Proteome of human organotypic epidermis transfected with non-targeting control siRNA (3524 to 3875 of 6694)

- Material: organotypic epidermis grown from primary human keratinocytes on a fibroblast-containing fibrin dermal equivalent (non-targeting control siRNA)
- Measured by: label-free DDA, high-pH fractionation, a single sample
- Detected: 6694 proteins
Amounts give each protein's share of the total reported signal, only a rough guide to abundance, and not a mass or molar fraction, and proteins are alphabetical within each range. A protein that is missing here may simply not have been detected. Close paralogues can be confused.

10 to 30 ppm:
- AAR2
- AARSD1
- AASS
- ABCC10
- AFG2B
- AGO3
- ANAPC5
- ANKLE2
- ANKZF1
- AP3M2
- ARHGAP10
- ARHGEF18
- ARRDC1
- ASH2L
- ASPSCR1
- ATG2A
- ATP2B4
- ATRX
- B4DWS3 (cDNA FLJ60407, highly similar to Serine protease inhibitor Kazal-type 5)
- B7Z6D1 (DNA-directed RNA polymerase II subunit RPB3)
- B7Z7H2 (SH3 and PX domain-containing protein 2A)
- BAZ1A
- BAZ2A
- BICDL2
- BNIP1
- BSDC1
- BUD31
- C17orf75
- C2CD2
- CARD19
- CASTOR1
- CCNK
- CDKAL1
- CHID1
- CLCC1
- CLN6
- CNOT3
- COMMD10
- COMTD1
- COPS7A
- COQ6
- COQ8B
- CPD
- CPEB2
- CPPED1
- CYBC1
- CYP20A1
- DCAF13
- DCP1A
- DHTKD1
- DHX57
- DNM1
- DOLPP1
- DPF2
- DR1
- EDF1
- EEFSEC
- ELAC2
- ELMOD2
- EPB41
- EPN1
- ERG28
- ETV6
- EVPL
- EXOSC3
- EXOSC4
- FAF1
- FAM20B
- FLRT3
- FMR1
- FRMD6
- GET4
- GGACT
- GPCPD1
- GPR107
- GTF2H4
- GUF1
- GUSB
- HARS2
- HDGFL2
- HEATR3
- HIGD1A
- HPCAL1
- HSD17B2
- HZGJ
- IFFO2
- IFT25
- IGF1R
- IKBIP
- IL34
- INPP5F
- INTS14
- INTS5
- INTS6
- INTS9
- ITGB8
- KDM3B
- KIF13A
- LACTB2
- LARP4
- LARP4B
- LCLAT1
- LDAH
- LIG4
- LIPE
- LIPK
- LMTK2
- LNPK
- LONP2
- LPCAT3
- LRCH4
- LRPAP1
- LRRC57
- LRRC8C
- LSG1
- LSM5
- LYST
- MAK16
- MAN1B1
- MANBA
- MAP1S
- MAPKAP1
- MB21D2
- MCFD2
- MCOLN1
- MED24
- MIA2
- MPHOSPH10
- MRPL11
- MRPL46
- MRPL49
- MSTO1
- MTHFR
- MTMR3
- MTPAP
- MYDGF
- MYZAP
- NARS2
- NAV3
- NFKBIA
- NFKBIB
- NIPBL
- NKIRAS2
- NLRP2
- NOC2L
- NT5DC1
- NUDCD3
- OGFR
- OXSM
- PADI1
- PALD1
- PDIA5
- PES1
- PEX13
- PHIP
- PIGQ
- PLEKHA5
- PPAN
- PPIC
- PPP1R8
- PPP6R1
- PPWD1
- PREPL
- PRKAB1
- PRRC2C
- PRSS27
- PTDSS1
- PTRH1
- PTTG1IP
- PUS1
- PYCR2
- Q53G79 (Carnitine O-palmitoyltransferase 2, mitochondrial)
- QKI
- QRICH1
- QTRT1
- RAB32
- RANBP6
- RBM10
- RBM19
- RCE1
- RCL1
- RDH13
- RDH14
- RETREG2
- RHBDD2
- Rhoc
- RMC1
- RNASEL
- RPIA
- RPRD2
- RPS10-NUDT3
- RRAS2
- RRM2B
- RRP9
- RUNX1
- S100B
- SCAMP3
- SCNN1B
- SDAD1
- SELENOF
- SEMA3C
- SEPHS2
- SERINC2
- SETD7
- SIN3A
- SLAIN2
- SLC12A9
- SLC25A20
- SLC25A22
- SLC25A46
- SLC35E1
- SMG1
- SMG9
- SNX8
- SPRYD7
- SRRT
- STON2
- STXBP5
- SYNJ2BP
- SYVN1
- TAMM41
- TBC1D15
- TBC1D22A
- TBC1D4
- TBCB
- TELO2
- TFAP2C
- TFCP2
- TFIP11
- THUMPD3
- TIMM8B
- TJP3
- Tle3
- TMEM209
- TMPRSS4
- TNS4
- TOMM6
- TP53BP1
- TPMT
- TPRKB
- TRABD
- TRAPPC2B/TRAPPC2
- TRIM22
- TRMT61A
- TRMU
- TSC2
- TSPAN14
- TSPYL1
- TXNL4A
- UBE2M
- UBL7
- UBR3
- UCKL1
- ULK1
- UQCRQ
- VANGL2
- VPS26C
- WASH3P/WASH2P/WASHC1
- WASHC3
- WDR45
- WLS
- WNK1
- XIAP
- XPNPEP3
- ZDHHC13
- ZDHHC3
- ZFP36L2
- ZFTRAF1
- ZNF598

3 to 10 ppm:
- A0A088ARY2
- ABCB6
- ACER1
- ADAM15
- ADAM9
- ADARB1
- ALDH3A1
- ALG6
- AP5B1
- Arl2
- ARL5A
- ASMTL
- ASNS
- ATG4B
- ATP6AP1
- ATRN
- BCAS3
- CBFB
- CD151
- CDK7
- CELF1
- CMC2
- CORO2A
- CUX1
- CYP2S1
- DAPK1
- DDX56
- DEGS2
- DENR
- DHRSX
- DPH1
- DPY19L1
- FBXO22
- GOLPH3L
- Hdac3
- HYAL2
- IREB2
- KCNK6
- Kdelr1
- KRI1
- LAMB1
- LHPP
- LIPG
- LRCH3
- MACROD1
- MAIP1
- MAP3K20
- MCM3AP
- MRPL16
- MTFR1L
- NAA38
- NAGLU
- OPA3
- PDE6D
- PGGT1B
- PHKG2
- PIN4
- PLEKHA1
- PLEKHF2
- PLPBP
- PPID
- PRAG1
- PRKCZ
- PSMG4
- RAET-1E
- RBM22
- RNF126
- SEC24D
- SLC4A7
- SMC2
- SRPX
- SYAP1
- TBC1D8
- TCP11L2
- TMED4
- TMLHE
- TRIP11
- TRMT1L
- TTC22
- UBE3B
- WARS2
- WDR46
- ZC3HAV1L